**Mannose-6-phosphate isomerase (LOC100815644), Glycine max**

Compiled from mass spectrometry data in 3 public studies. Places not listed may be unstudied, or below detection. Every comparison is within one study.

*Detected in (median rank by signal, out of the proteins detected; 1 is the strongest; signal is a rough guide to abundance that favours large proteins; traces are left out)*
  alternative protein food — no. 790 of 4300 (1 study)
  seed — no. 1300 of 3500 (1 study)
  tofu — no. 900 of 1300 (1 study)